== TCDM_05967 – Histidine ammonia-lyase, Trypanosoma cruzi ==

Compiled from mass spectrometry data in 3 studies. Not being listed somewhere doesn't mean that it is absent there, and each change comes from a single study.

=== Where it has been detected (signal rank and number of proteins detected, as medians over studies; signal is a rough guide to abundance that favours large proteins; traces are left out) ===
cultured cells  no. 460 of 3200 (3 studies, 74 to 660)

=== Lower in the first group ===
metacyclic trypomastigotes vs epimastigotes — Trypanosoma cruzi Sylvio X10 metacyclic trypomastigotes purified from culture vs Trypanosoma cruzi Sylvio X10 epimastigotes from axenic culture — 1.5× (n=4)
amastigotes vs epimastigotes — Trypanosoma cruzi Sylvio X10 amastigotes purified from infected H9-C2 cardiomyocyte cultures vs Trypanosoma cruzi Sylvio X10 epimastigotes from axenic culture — 12× (n=4)
cell-derived trypomastigotes vs epimastigotes — Trypanosoma cruzi Sylvio X10 cell culture-derived trypomastigotes from infected H9-C2 cardiomyocyte cultures vs Trypanosoma cruzi Sylvio X10 epimastigotes from axenic culture — 6.8× (n=4)